## Proteins in human tear fluid collected around photorefractive keratectomy (1 to 357 of 1785)

Tear fluid was collected on Schirmer strips from adults having photorefractive keratectomy (PRK), a laser procedure to correct myopia. In PRK the corneal epithelium is removed before the underlying tissue is reshaped, which creates a standardized epithelial wound. Samples were taken before surgery, about 30 minutes after it, and three days later, and are pooled here into one tear proteome.

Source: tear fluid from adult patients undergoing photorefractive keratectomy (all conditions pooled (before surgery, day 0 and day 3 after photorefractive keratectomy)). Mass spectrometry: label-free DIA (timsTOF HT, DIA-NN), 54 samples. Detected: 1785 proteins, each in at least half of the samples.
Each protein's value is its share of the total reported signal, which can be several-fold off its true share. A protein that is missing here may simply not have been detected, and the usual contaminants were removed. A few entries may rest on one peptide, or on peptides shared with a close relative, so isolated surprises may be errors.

| rank | symbol | name | abundance (%) | seen in |
| --- | --- | --- | --- | --- |
| 1 | LTF | Lactotransferrin | 9.9 | 54/54 |
| 2 | SCGB1D1 | Secretoglobin family 1D member 1 | 5.7 | 54/54 |
| 3 | CST4 | Cystatin-S | 5.4 | 54/54 |
| 4 | IGHA1 | Immunoglobulin heavy constant alpha 1 | 5.2 | 54/54 |
| 5 | AZGP1 | Zinc-alpha-2-glycoprotein | 5.2 | 54/54 |
| 6 | PRR4 | Proline-rich protein 4 | 5.1 | 54/54 |
| 7 | SCGB2A1 | Mammaglobin-B | 5.1 | 54/54 |
| 8 | P0DOX2 | Immunoglobulin alpha-2 heavy chain | 4.6 | 54/54 |
| 9 | P0DOX7 | Immunoglobulin kappa light chain | 4.4 | 54/54 |
| 10 | PIGR | Polymeric immunoglobulin receptor | 4 | 54/54 |
| 11 | JCHAIN | Immunoglobulin J chain | 2.8 | 54/54 |
| 12 | ALB | Albumin | 2.1 | 54/54 |
| 13 | OPRPN | Opiorphin prepropeptide | 2.1 | 54/54 |
| 14 | LYZ | Lysozyme C | 1.8 | 54/54 |
| 15 | ZG16B | Pancreatic adenocarcinoma up-regulated factor | 1.8 | 54/54 |
| 16 | IGKC | Immunoglobulin kappa constant | 1.7 | 54/54 |
| 17 | P0DOX8 | Immunoglobulin lambda-1 light chain | 1.6 | 54/54 |
| 18 | CST1 | Cystatin-SN | 1.3 | 54/54 |
| 19 | IGLC2 | Immunoglobulin lambda constant 2 | 1.2 | 54/54 |
| 20 | DMBT1 | Scavenger receptor cysteine-rich domain-containing protein DMBT1 | 1 | 54/54 |
| 21 | IGKV4-1 | Immunoglobulin kappa variable 4-1 | 0.72 | 54/54 |
| 22 | CLU | Clusterin | 0.68 | 54/54 |
| 23 | S100A9 | Protein S100-A9 | 0.58 | 54/54 |
| 24 | PLA2G2A | Phospholipase A2, membrane associated | 0.56 | 54/54 |
| 25 | TCN1 | Transcobalamin-1 | 0.55 | 54/54 |
| 26 | IGKV3-20 | Immunoglobulin kappa variable 3-20 | 0.53 | 54/54 |
| 27 | IGHV3-7 | Immunoglobulin heavy variable 3-7 | 0.5 | 54/54 |
| 28 | IGKV3D-11 | Immunoglobulin kappa variable 3D-11 | 0.49 | 54/54 |
| 29 | B2M | Beta-2-microglobulin | 0.48 | 54/54 |
| 30 | S100A8 | Protein S100-A8 | 0.48 | 54/54 |
| 31 | CST3 | Cystatin-C | 0.46 | 54/54 |
| 32 | HP | Haptoglobin | 0.4 | 54/54 |
| 33 | MSLN | Mesothelin | 0.4 | 54/54 |
| 34 | LGALS3BP | Galectin-3-binding protein | 0.38 | 54/54 |
| 35 | IGHV3-74 | Immunoglobulin heavy variable 3-74 | 0.36 | 54/54 |
| 36 | SLPI | Antileukoproteinase | 0.34 | 54/54 |
| 37 | SERPINA3 | Alpha-1-antichymotrypsin | 0.33 | 54/54 |
| 38 | S100A6 | Protein S100-A6 | 0.32 | 54/54 |
| 39 | IGKV2D-29 | Immunoglobulin kappa variable 2D-29 | 0.3 | 54/54 |
| 40 | ACTB | Actin, cytoplasmic 1 | 0.3 | 54/54 |
| 41 | IGHV3-72 | Immunoglobulin heavy variable 3-72 | 0.3 | 54/54 |
| 42 | IGLV1-47 | Immunoglobulin lambda variable 1-47 | 0.29 | 54/54 |
| 43 | IGHM | Immunoglobulin heavy constant mu | 0.27 | 54/54 |
| 44 | IGHV4-39 | Immunoglobulin heavy variable 4-39 | 0.26 | 54/54 |
| 45 | LCN2 | Neutrophil gelatinase-associated lipocalin | 0.26 | 54/54 |
| 46 | NUCB2 | Nucleobindin-2 | 0.24 | 54/54 |
| 47 | P0DOX5 | Immunoglobulin gamma-1 heavy chain | 0.22 | 54/54 |
| 48 | CP | Ceruloplasmin | 0.22 | 54/54 |
| 49 | SFRP1 | Secreted frizzled-related protein 1 | 0.22 | 54/54 |
| 50 | ENO1 | Alpha-enolase | 0.22 | 54/54 |
| 51 | IGLC7 | Immunoglobulin lambda constant 7 | 0.21 | 54/54 |
| 52 | IGHV3-23 | Immunoglobulin heavy variable 3-23 | 0.21 | 54/54 |
| 53 | HSPB1 | Heat shock protein beta-1 | 0.19 | 54/54 |
| 54 | S100A4 | Protein S100-A4 | 0.19 | 54/54 |
| 55 | GSTP1 | Glutathione S-transferase P | 0.19 | 54/54 |
| 56 | PRR27 | Proline-rich protein 27 | 0.18 | 54/54 |
| 57 | ANXA1 | Annexin A1 | 0.17 | 54/54 |
| 58 | IGLV3-9 | Immunoglobulin lambda variable 3-9 | 0.17 | 54/54 |
| 59 | C3 | Complement C3 | 0.16 | 54/54 |
| 60 | IGKV2D-24/IGKV2-24 | Probable non-functional immunoglobulin kappa variable 2D-24 | 0.16 | 54/54 |
| 61 | LPO | Lactoperoxidase | 0.15 | 54/54 |
| 62 | PLTP | Phospholipid transfer protein | 0.15 | 54/54 |
| 63 | TXN | Thioredoxin | 0.15 | 54/54 |
| 64 | IGHV4-4 | Immunoglobulin heavy variable 4-4 | 0.14 | 54/54 |
| 65 | SERPINA1 | Alpha-1-antitrypsin | 0.14 | 54/54 |
| 66 | ALDH1A1 | Aldehyde dehydrogenase 1A1 | 0.13 | 54/54 |
| 67 | GSN | Gelsolin | 0.13 | 54/54 |
| 68 | TF | Serotransferrin | 0.12 | 54/54 |
| 69 | HSPG2 | Basement membrane-specific heparan sulfate proteoglycan core protein | 0.12 | 54/54 |
| 70 | IGKV3D-20 | Immunoglobulin kappa variable 3D-20 | 0.11 | 54/54 |
| 71 | SERPINB1 | Leukocyte elastase inhibitor | 0.11 | 54/54 |
| 72 | LGALS3 | Galectin-3 | 0.1 | 54/54 |
| 73 | IGLV1-51 | Immunoglobulin lambda variable 1-51 | 0.1 | 54/54 |
| 74 | IGKV1D-33/IGKV1-33 | Immunoglobulin kappa variable 1D-33 | 0.1 | 54/54 |
| 75 | PRDX1 | Peroxiredoxin-1 | 0.098 | 54/54 |
| 76 | IGHV1-3 | Immunoglobulin heavy variable 1-3 | 0.098 | 54/54 |
| 77 | ALDH3A1 | Aldehyde dehydrogenase, dimeric NADP-preferring | 0.097 | 54/54 |
| 78 | CTSB | Cathepsin B | 0.096 | 54/54 |
| 79 | GAPDH | Glyceraldehyde-3-phosphate dehydrogenase | 0.094 | 54/54 |
| 80 | YWHAE | 14-3-3 protein epsilon | 0.093 | 54/54 |
| 81 | CTSD | Cathepsin D | 0.091 | 54/54 |
| 82 | PPIA | Peptidyl-prolyl cis-trans isomerase A | 0.09 | 54/54 |
| 83 | IGLV7-46 | Immunoglobulin lambda variable 7-46 | 0.089 | 54/54 |
| 84 | IGHG2 | Immunoglobulin heavy constant gamma 2 | 0.088 | 54/54 |
| 85 | IGHV3-15 | Immunoglobulin heavy variable 3-15 | 0.086 | 54/54 |
| 86 | CHI3L2 | Chitinase-3-like protein 2 | 0.086 | 54/54 |
| 87 | CALM1/CALM2/CALM3 | Calmodulin-1 | 0.084 | 54/54 |
| 88 | SOD1 | Superoxide dismutase [Cu-Zn] | 0.083 | 54/54 |
| 89 | IGKV1-12/IGKV1D-12 | Immunoglobulin kappa variable 1-12 | 0.083 | 54/54 |
| 90 | IGHV3-49 | Immunoglobulin heavy variable 3-49 | 0.081 | 54/54 |
| 91 | IGHV5-51 | Immunoglobulin heavy variable 5-51 | 0.08 | 54/54 |
| 92 | IGHG3 | Immunoglobulin heavy constant gamma 3 | 0.079 | 54/54 |
| 93 | PRDX5 | Peroxiredoxin-5, mitochondrial | 0.079 | 54/54 |
| 94 | TMSB4X | Thymosin beta-4 | 0.076 | 54/54 |
| 95 | EEF1A2 | Elongation factor 1-alpha 2 | 0.075 | 54/54 |
| 96 | PSAP | Prosaposin | 0.073 | 54/54 |
| 97 | PFN1 | Profilin-1 | 0.073 | 54/54 |
| 98 | IGHV3-64D | Immunoglobulin heavy variable 3-64D | 0.072 | 54/54 |
| 99 | AQP5 | Aquaporin-5 | 0.071 | 54/54 |
| 100 | SMR3A | Submaxillary gland androgen-regulated protein 3A | 0.07 | 54/54 |
| 101 | TIMP1 | Metalloproteinase inhibitor 1 | 0.069 | 54/54 |
| 102 | S100A11 | Protein S100-A11 | 0.069 | 54/54 |
| 103 | HSPA8 | Heat shock cognate 71 kDa protein | 0.068 | 54/54 |
| 104 | IGKV1-27 | Immunoglobulin kappa variable 1-27 | 0.067 | 54/54 |
| 105 | ORM1 | Alpha-1-acid glycoprotein 1 | 0.066 | 54/54 |
| 106 | PRDX4 | Peroxiredoxin-4 | 0.066 | 54/54 |
| 107 | IGHV4-28 | Immunoglobulin heavy variable 4-28 | 0.064 | 54/54 |
| 108 | TPI1 | Triosephosphate isomerase | 0.064 | 54/54 |
| 109 | CSTB | Cystatin-B | 0.06 | 54/54 |
| 110 | PRDX6 | Peroxiredoxin-6 | 0.056 | 54/54 |
| 111 | APOD | Apolipoprotein D | 0.056 | 54/54 |
| 112 | APOA1 | Apolipoprotein A-I | 0.056 | 54/54 |
| 113 | MUCL1 | Mucin-like protein 1 | 0.055 | 54/54 |
| 114 | YWHAZ | 14-3-3 protein zeta/delta | 0.054 | 54/54 |
| 115 | FABP5 | Fatty acid-binding protein 5 | 0.053 | 54/54 |
| 116 | IGHV3-33 | Immunoglobulin heavy variable 3-33 | 0.052 | 54/54 |
| 117 | GOLM1 | Golgi membrane protein 1 | 0.052 | 54/54 |
| 118 | ANXA2 | Annexin A2 | 0.052 | 54/54 |
| 119 | IGHV3-9 | Immunoglobulin heavy variable 3-9 | 0.051 | 54/54 |
| 120 | PKM | Pyruvate kinase PKM | 0.051 | 54/54 |
| 121 | MYH14 | Myosin-14 | 0.05 | 54/54 |
| 122 | DNAJC3 | DnaJ homolog subfamily C member 3 | 0.049 | 54/54 |
| 123 | LDHA | L-lactate dehydrogenase A chain | 0.049 | 54/54 |
| 124 | HSPA7 | Putative heat shock 70 kDa protein 7 | 0.049 | 54/54 |
| 125 | IGHV6-1 | Immunoglobulin heavy variable 6-1 | 0.048 | 54/54 |
| 126 | PEBP4 | Phosphatidylethanolamine-binding protein 4 | 0.048 | 54/54 |
| 127 | CALU | Calumenin | 0.048 | 54/54 |
| 128 | HSP90AA1 | Heat shock protein HSP 90-alpha | 0.045 | 54/54 |
| 129 | EEF1A1 | Elongation factor 1-alpha 1 | 0.045 | 54/54 |
| 130 | RNASET2 | Ribonuclease T2 | 0.045 | 54/54 |
| 131 | IGHG4 | Immunoglobulin heavy constant gamma 4 | 0.044 | 54/54 |
| 132 | NUCB1 | Nucleobindin-1 | 0.044 | 54/54 |
| 133 | PPIB | Peptidyl-prolyl cis-trans isomerase B | 0.044 | 54/54 |
| 134 | IGHV3-38 | Probable non-functional immunoglobulin heavy variable 3-38 | 0.044 | 54/54 |
| 135 | GPX3 | Glutathione peroxidase 3 | 0.042 | 54/54 |
| 136 | TAGLN2 | Transgelin-2 | 0.042 | 54/54 |
| 137 | TGM2 | Protein-glutamine gamma-glutamyltransferase 2 | 0.041 | 54/54 |
| 138 | HSPA1A/HSPA1B | Heat shock 70 kDa protein 1A | 0.041 | 54/54 |
| 139 | EZR | Ezrin | 0.041 | 54/54 |
| 140 | SCGB2A2 | Mammaglobin-A | 0.041 | 53/54 |
| 141 | CDH1 | Cadherin-1 | 0.039 | 54/54 |
| 142 | IGHV3-73 | Immunoglobulin heavy variable 3-73 | 0.039 | 54/54 |
| 143 | CFL1 | Cofilin-1 | 0.038 | 54/54 |
| 144 | ADGRV1 | Adhesion G-protein coupled receptor V1 | 0.038 | 54/54 |
| 145 | IGKV3D-15 | Immunoglobulin kappa variable 3D-15 | 0.038 | 54/54 |
| 146 | IGLV3-10 | Immunoglobulin lambda variable 3-10 | 0.038 | 54/54 |
| 147 | NPC2 | NPC intracellular cholesterol transporter 2 | 0.038 | 54/54 |
| 148 | CXCL17 | C-X-C motif chemokine 17 | 0.037 | 54/54 |
| 149 | PGK1 | Phosphoglycerate kinase 1 | 0.037 | 54/54 |
| 150 | RARRES1 | Retinoic acid receptor responder protein 1 | 0.037 | 54/54 |
| 151 | IL1RN | Interleukin-1 receptor antagonist protein | 0.037 | 54/54 |
| 152 | HTRA1 | Serine protease HTRA1 | 0.036 | 54/54 |
| 153 | HSPA5 | Endoplasmic reticulum chaperone BiP | 0.036 | 54/54 |
| 154 | IGLV1-40 | Immunoglobulin lambda variable 1-40 | 0.036 | 54/54 |
| 155 | SELENBP1 | Methanethiol oxidase | 0.036 | 54/54 |
| 156 | GANAB | Neutral alpha-glucosidase AB | 0.036 | 54/54 |
| 157 | SERPINI1 | Neuroserpin | 0.035 | 54/54 |
| 158 | IGLV8-61 | Immunoglobulin lambda variable 8-61 | 0.035 | 54/54 |
| 159 | PRSS8 | Prostasin | 0.035 | 54/54 |
| 160 | IGKV1-17 | Immunoglobulin kappa variable 1-17 | 0.035 | 54/54 |
| 161 | RNASE4 | Ribonuclease 4 | 0.034 | 54/54 |
| 162 | SDF4 | 45 kDa calcium-binding protein | 0.034 | 54/54 |
| 163 | ALDOA | Fructose-bisphosphate aldolase A | 0.034 | 54/54 |
| 164 | QSOX1 | Sulfhydryl oxidase 1 | 0.033 | 54/54 |
| 165 | PEBP1 | Phosphatidylethanolamine-binding protein 1 | 0.032 | 54/54 |
| 166 | IGHV1-2 | Immunoglobulin heavy variable 1-2 | 0.032 | 54/54 |
| 167 | AHSG | Alpha-2-HS-glycoprotein | 0.032 | 54/54 |
| 168 | TTR | Transthyretin | 0.032 | 54/54 |
| 169 | HPX | Hemopexin | 0.032 | 54/54 |
| 170 | IGHV5-10-1 | Immunoglobulin heavy variable 5-10-1 | 0.032 | 51/54 |
| 171 | PRKCSH | Glucosidase 2 subunit beta | 0.032 | 54/54 |
| 172 | CLIC1 | Chloride intracellular channel protein 1 | 0.032 | 54/54 |
| 173 | IGLV2-8 | Immunoglobulin lambda variable 2-8 | 0.032 | 54/54 |
| 174 | CD14 | Monocyte differentiation antigen CD14 | 0.031 | 54/54 |
| 175 | MDH1 | Malate dehydrogenase, cytoplasmic | 0.031 | 54/54 |
| 176 | PLOD1 | Procollagen-lysine,2-oxoglutarate 5-dioxygenase 1 | 0.031 | 54/54 |
| 177 | LRG1 | Leucine-rich alpha-2-glycoprotein | 0.031 | 54/54 |
| 178 | IGHV1-18 | Immunoglobulin heavy variable 1-18 | 0.031 | 54/54 |
| 179 | PGAM1 | Phosphoglycerate mutase 1 | 0.03 | 54/54 |
| 180 | CUTA | Protein CutA | 0.03 | 54/54 |
| 181 | IGLV3-19 | Immunoglobulin lambda variable 3-19 | 0.03 | 54/54 |
| 182 | P0DOX6 | Immunoglobulin mu heavy chain | 0.03 | 54/54 |
| 183 | P0DOX3 | Immunoglobulin delta heavy chain | 0.03 | 54/54 |
| 184 | IGLV2-11 | Immunoglobulin lambda variable 2-11 | 0.029 | 54/54 |
| 185 | PGD | 6-phosphogluconate dehydrogenase, decarboxylating | 0.029 | 54/54 |
| 186 | GRN | Progranulin | 0.028 | 54/54 |
| 187 | ORM2 | Alpha-1-acid glycoprotein 2 | 0.028 | 54/54 |
| 188 | S100P | Protein S100-P | 0.027 | 54/54 |
| 189 | RCN1 | Reticulocalbin-1 | 0.027 | 54/54 |
| 190 | RPS27A/UBB/UBC/… | Ubiquitin-ribosomal protein eS31 fusion protein | 0.027 | 54/54 |
| 191 | GDI2 | Rab GDP dissociation inhibitor beta | 0.027 | 54/54 |
| 192 | CD9 | CD9 antigen | 0.027 | 54/54 |
| 193 | NME1 | Nucleoside diphosphate kinase A | 0.026 | 54/54 |
| 194 | TGFBI | Transforming growth factor-beta-induced protein ig-h3 | 0.025 | 54/54 |
| 195 | CST2 | Cystatin-SA | 0.025 | 54/54 |
| 196 | PSME1 | Proteasome activator complex subunit 1 | 0.025 | 54/54 |
| 197 | SIL1 | Nucleotide exchange factor SIL1 | 0.024 | 54/54 |
| 198 | TNFSF13 | Tumor necrosis factor ligand superfamily member 13 | 0.024 | 54/54 |
| 199 | TUBB | Tubulin beta chain | 0.024 | 54/54 |
| 200 | CD59 | CD59 glycoprotein | 0.024 | 54/54 |
| 201 | GC | Vitamin D-binding protein | 0.024 | 54/54 |
| 202 | IGKV1-5 | Immunoglobulin kappa variable 1-5 | 0.024 | 54/54 |
| 203 | SPARCL1 | SPARC-like protein 1 | 0.023 | 54/54 |
| 204 | AKR1A1 | Aldo-keto reductase family 1 member A1 | 0.023 | 54/54 |
| 205 | WFDC2 | WAP four-disulfide core domain protein 2 | 0.023 | 54/54 |
| 206 | SERPING1 | Plasma protease C1 inhibitor | 0.023 | 54/54 |
| 207 | ANXA5 | Annexin A5 | 0.022 | 54/54 |
| 208 | GSR | Glutathione reductase, mitochondrial | 0.022 | 54/54 |
| 209 | IGLV6-57 | Immunoglobulin lambda variable 6-57 | 0.022 | 54/54 |
| 210 | PSCA | Prostate stem cell antigen | 0.022 | 46/54 |
| 211 | CFB | Complement factor B | 0.022 | 54/54 |
| 212 | IGLV9-49 | Immunoglobulin lambda variable 9-49 | 0.021 | 54/54 |
| 213 | P4HB | Protein disulfide-isomerase | 0.021 | 54/54 |
| 214 | SFN | 14-3-3 protein sigma | 0.021 | 54/54 |
| 215 | LSR | Lipolysis-stimulated lipoprotein receptor | 0.02 | 54/54 |
| 216 | TUBA1C | Tubulin alpha-1C chain | 0.02 | 54/54 |
| 217 | TMSB10 | Thymosin beta-10 | 0.02 | 44/54 |
| 218 | CTSL | Procathepsin L | 0.02 | 54/54 |
| 219 | HEXB | Beta-hexosaminidase subunit beta | 0.02 | 54/54 |
| 220 | CAP1 | Adenylyl cyclase-associated protein 1 | 0.02 | 54/54 |
| 221 | IGLV2-18 | Immunoglobulin lambda variable 2-18 | 0.019 | 54/54 |
| 222 | DBI | Acyl-CoA-binding protein | 0.019 | 54/54 |
| 223 | IGHV1-46 | Immunoglobulin heavy variable 1-46 | 0.019 | 54/54 |
| 224 | ACTN4 | Alpha-actinin-4 | 0.019 | 54/54 |
| 225 | FMOD | Fibromodulin | 0.019 | 54/54 |
| 226 | TUBB4B | Tubulin beta-4B chain | 0.019 | 54/54 |
| 227 | TUBA4A | Tubulin alpha-4A chain | 0.018 | 54/54 |
| 228 | DKK4 | Dickkopf-related protein 4 | 0.018 | 50/54 |
| 229 | SERPINB5 | Serpin B5 | 0.018 | 54/54 |
| 230 | PYGL | Glycogen phosphorylase, liver form | 0.018 | 54/54 |
| 231 | ADH7 | All-trans-retinol dehydrogenase [NAD(+)] ADH7 | 0.018 | 54/54 |
| 232 | ASS1 | Argininosuccinate synthase | 0.018 | 54/54 |
| 233 | CNDP2 | Cytosolic non-specific dipeptidase | 0.018 | 54/54 |
| 234 | FGA | Fibrinogen alpha chain | 0.018 | 54/54 |
| 235 | IGLL1 | Immunoglobulin lambda-like polypeptide 1 | 0.018 | 54/54 |
| 236 | CHID1 | Chitinase domain-containing protein 1 | 0.017 | 54/54 |
| 237 | MFGE8 | Lactadherin | 0.017 | 54/54 |
| 238 | LCN1P1 | Putative lipocalin 1-like protein 1 | 0.017 | 54/54 |
| 239 | KRT19 | Keratin, type I cytoskeletal 19 | 0.017 | 54/54 |
| 240 | AMY2B | Alpha-amylase 2B | 0.017 | 54/54 |
| 241 | HSP90AB1 | Heat shock protein HSP 90-beta | 0.017 | 53/54 |
| 242 | IGHV1-45 | Immunoglobulin heavy variable 1-45 | 0.016 | 52/54 |
| 243 | PLS3 | Plastin-3 | 0.016 | 54/54 |
| 244 | CAPNS1 | Calpain small subunit 1 | 0.016 | 54/54 |
| 245 | GLG1 | Golgi apparatus protein 1 | 0.016 | 54/54 |
| 246 | CD63 | CD63 antigen | 0.016 | 54/54 |
| 247 | GPI | Glucose-6-phosphate isomerase | 0.016 | 54/54 |
| 248 | PARK7 | Parkinson disease protein 7 | 0.016 | 54/54 |
| 249 | CMPK1 | UMP-CMP kinase | 0.016 | 54/54 |
| 250 | OAF | Out at first protein homolog | 0.016 | 54/54 |
| 251 | ARF4 | ADP-ribosylation factor 4 | 0.015 | 54/54 |
| 252 | PAM | Peptidyl-glycine alpha-amidating monooxygenase | 0.015 | 54/54 |
| 253 | IGHV3-43 | Immunoglobulin heavy variable 3-43 | 0.015 | 54/54 |
| 254 | TPP1 | Tripeptidyl-peptidase 1 | 0.015 | 54/54 |
| 255 | SERPINF1 | Pigment epithelium-derived factor | 0.015 | 54/54 |
| 256 | GLOD4 | Glyoxalase domain-containing protein 4 | 0.015 | 54/54 |
| 257 | SERPINC1 | Antithrombin-III | 0.015 | 54/54 |
| 258 | ARHGDIA | Rho GDP-dissociation inhibitor 1 | 0.015 | 54/54 |
| 259 | IGLV3-25 | Immunoglobulin lambda variable 3-25 | 0.014 | 54/54 |
| 260 | ITIH1 | Inter-alpha-trypsin inhibitor heavy chain H1 | 0.014 | 36/54 |
| 261 | PROM1 | Prominin-1 | 0.014 | 54/54 |
| 262 | NQO1 | NAD(P)H dehydrogenase [quinone] 1 | 0.014 | 47/54 |
| 263 | MYL6 | Myosin light polypeptide 6 | 0.014 | 54/54 |
| 264 | HSP90B1 | Endoplasmin | 0.014 | 54/54 |
| 265 | CTSZ | Cathepsin Z | 0.014 | 54/54 |
| 266 | WDR1 | WD repeat-containing protein 1 | 0.014 | 54/54 |
| 267 | C4B | Complement C4-B | 0.014 | 54/54 |
| 268 | DAG1 | Dystroglycan 1 | 0.014 | 54/54 |
| 269 | FUCA1 | Tissue alpha-L-fucosidase | 0.014 | 54/54 |
| 270 | IDH1 | Isocitrate dehydrogenase [NADP] cytoplasmic | 0.014 | 54/54 |
| 271 | IGKV6-21 | Immunoglobulin kappa variable 6-21 | 0.014 | 54/54 |
| 272 | TRAP1 | Heat shock protein 75 kDa, mitochondrial | 0.014 | 34/54 |
| 273 | DSTN | Destrin | 0.013 | 54/54 |
| 274 | RAB10 | Ras-related protein Rab-10 | 0.013 | 54/54 |
| 275 | ARHGDIB | Rho GDP-dissociation inhibitor 2 | 0.013 | 54/54 |
| 276 | CAPG | Macrophage-capping protein | 0.013 | 53/54 |
| 277 | PSME2 | Proteasome activator complex subunit 2 | 0.013 | 54/54 |
| 278 | LMAN1 | Protein ERGIC-53 | 0.013 | 54/54 |
| 279 | GALNT6 | Polypeptide N-acetylgalactosaminyltransferase 6 | 0.013 | 54/54 |
| 280 | ANG | Angiogenin | 0.013 | 53/54 |
| 281 | FBP1 | Fructose-1,6-bisphosphatase 1 | 0.013 | 54/54 |
| 282 | CD55 | Complement decay-accelerating factor | 0.013 | 54/54 |
| 283 | A2M | Alpha-2-macroglobulin | 0.013 | 54/54 |
| 284 | H4C1 | Histone H4 | 0.013 | 54/54 |
| 285 | DSC2 | Desmocollin-2 | 0.013 | 54/54 |
| 286 | HLA-C | HLA class I histocompatibility antigen, C alpha chain | 0.013 | 54/54 |
| 287 | BTD | Biotinidase | 0.013 | 54/54 |
| 288 | IGHV3-64 | Immunoglobulin heavy variable 3-64 | 0.013 | 54/54 |
| 289 | IGKV1-16 | Immunoglobulin kappa variable 1-16 | 0.013 | 54/54 |
| 290 | YWHAQ | 14-3-3 protein theta | 0.013 | 54/54 |
| 291 | RAC1 | Ras-related C3 botulinum toxin substrate 1 | 0.013 | 54/54 |
| 292 | FAM3B | Protein FAM3B | 0.012 | 54/54 |
| 293 | PODXL | Podocalyxin | 0.012 | 54/54 |
| 294 | CAPN1 | Calpain-1 catalytic subunit | 0.012 | 54/54 |
| 295 | YWHAB | 14-3-3 protein beta/alpha | 0.012 | 54/54 |
| 296 | APOBEC3A | DNA dC->dU-editing enzyme APOBEC-3A | 0.012 | 53/54 |
| 297 | SDCBP | Syntenin-1 | 0.012 | 54/54 |
| 298 | FAM3D | Protein FAM3D | 0.012 | 54/54 |
| 299 | IL19 | Interleukin-19 | 0.012 | 54/54 |
| 300 | DPP4 | Dipeptidyl peptidase 4 | 0.012 | 54/54 |
| 301 | IGHV4-30-2 | Immunoglobulin heavy variable 4-30-2 | 0.012 | 50/54 |
| 302 | CTSH | Pro-cathepsin H | 0.012 | 54/54 |
| 303 | GLO1 | Lactoylglutathione lyase | 0.012 | 54/54 |
| 304 | ASAH1 | Acid ceramidase | 0.012 | 54/54 |
| 305 | HEXA | Beta-hexosaminidase subunit alpha | 0.012 | 54/54 |
| 306 | GNPTG | N-acetylglucosamine-1-phosphotransferase subunit gamma | 0.012 | 54/54 |
| 307 | HSPA13 | Heat shock 70 kDa protein 13 | 0.012 | 54/54 |
| 308 | NHERF1 | Na(+)/H(+) exchange regulatory cofactor NHE-RF1 | 0.012 | 54/54 |
| 309 | VTN | Vitronectin | 0.012 | 54/54 |
| 310 | THBS1 | Thrombospondin-1 | 0.012 | 54/54 |
| 311 | KNG1 | Kininogen-1 | 0.012 | 54/54 |
| 312 | FGG | Fibrinogen gamma chain | 0.012 | 54/54 |
| 313 | CD44 | CD44 antigen | 0.012 | 54/54 |
| 314 | ANXA3 | Annexin A3 | 0.011 | 54/54 |
| 315 | DDT | D-dopachrome decarboxylase | 0.011 | 53/54 |
| 316 | PDGFC | Platelet-derived growth factor C | 0.011 | 54/54 |
| 317 | IGHV2-26 | Immunoglobulin heavy variable 2-26 | 0.011 | 54/54 |
| 318 | TKT | Transketolase | 0.011 | 54/54 |
| 319 | IGKJ1 | Immunoglobulin kappa joining 1 | 0.011 | 53/54 |
| 320 | H2BC12/H2BC12L/H2BC5/… | Histone H2B type 1-K | 0.011 | 53/54 |
| 321 | LAP3 | Cytosol aminopeptidase | 0.011 | 54/54 |
| 322 | CST5 | Cystatin-D | 0.011 | 46/54 |
| 323 | CANT1 | Soluble calcium-activated nucleotidase 1 | 0.011 | 54/54 |
| 324 | ANGPTL1 | Angiopoietin-related protein 1 | 0.011 | 54/54 |
| 325 | NPEPPS | Puromycin-sensitive aminopeptidase | 0.011 | 54/54 |
| 326 | FBP2 | Fructose-1,6-bisphosphatase isozyme 2 | 0.011 | 54/54 |
| 327 | HEBP2 | Heme-binding protein 2 | 0.01 | 54/54 |
| 328 | AGR2 | Anterior gradient protein 2 homolog | 0.01 | 52/54 |
| 329 | ARF3/ARF1 | ADP-ribosylation factor 3 | 0.01 | 54/54 |
| 330 | CTSC | Dipeptidyl peptidase 1 | 0.01 | 54/54 |
| 331 | HYOU1 | Hypoxia up-regulated protein 1 | 0.01 | 54/54 |
| 332 | PDLIM1 | PDZ and LIM domain protein 1 | 0.01 | 54/54 |
| 333 | CCL28 | C-C motif chemokine 28 | 0.01 | 54/54 |
| 334 | EIF4A1 | Eukaryotic initiation factor 4A-I | 0.01 | 54/54 |
| 335 | SORD | Sorbitol dehydrogenase | 0.01 | 54/54 |
| 336 | CAST | Calpastatin | 0.01 | 52/54 |
| 337 | QPCT | Glutaminyl-peptide cyclotransferase | 0.0098 | 54/54 |
| 338 | OS9 | Protein OS-9 | 0.0098 | 54/54 |
| 339 | GALNT5 | Polypeptide N-acetylgalactosaminyltransferase 5 | 0.0098 | 54/54 |
| 340 | SLC34A2 | Sodium-dependent phosphate transport protein 2B | 0.0097 | 54/54 |
| 341 | EEF2 | Elongation factor 2 | 0.0097 | 54/54 |
| 342 | PRDX2 | Peroxiredoxin-2 | 0.0097 | 54/54 |
| 343 | CAPZB | F-actin-capping protein subunit beta | 0.0097 | 54/54 |
| 344 | YWHAG | 14-3-3 protein gamma | 0.0097 | 54/54 |
| 345 | CFH | Complement factor H | 0.0097 | 54/54 |
| 346 | B4GALT1 | Beta-1,4-galactosyltransferase 1 | 0.0096 | 54/54 |
| 347 | ALDH1A3 | Retinaldehyde dehydrogenase 3 | 0.0096 | 54/54 |
| 348 | PCBP1 | Poly(rC)-binding protein 1 | 0.0096 | 54/54 |
| 349 | AKR1E2 | 1,5-anhydro-D-fructose reductase | 0.0096 | 54/54 |
| 350 | GCNT3 | Beta-1,3-galactosyl-O-glycosyl-glycoprotein beta-1,6-N-acetylglucosaminyltransferase 3 | 0.0095 | 54/54 |
| 351 | RNH1 | Ribonuclease inhibitor | 0.0094 | 54/54 |
| 352 | FGB | Fibrinogen beta chain | 0.0094 | 54/54 |
| 353 | CLN5 | Bis(monoacylglycero)phosphate synthase CLN5 | 0.0094 | 54/54 |
| 354 | ATRN | Attractin | 0.0094 | 54/54 |
| 355 | BLVRB | Flavin reductase (NADPH) | 0.0094 | 54/54 |
| 356 | NEU1 | Sialidase-1 | 0.0094 | 54/54 |
| 357 | ARPC4 | Actin-related protein 2/3 complex subunit 4 | 0.0093 | 54/54 |

The most abundant proteins are the classic lacrimal gland secretions: lactotransferrin, lysozyme C, cystatin-S and cystatin-SN, proline-rich protein 4, opiorphin prepropeptide, lipophilin-type secretoglobins and zinc-alpha-2-glycoprotein. Secretory IgA is prominent, with IgA heavy chains, the J chain and the polymeric immunoglobulin receptor all near the top. Albumin, haptoglobin and ceruloplasmin are plasma proteins that reach tears by leakage, and the pool includes post-surgical samples, so some of this signal may reflect the wound. Values are each protein's share of the total signal, not absolute amounts. The 54 replicates are repeat samples from only ten patients (both eyes, several time points), not independent individuals.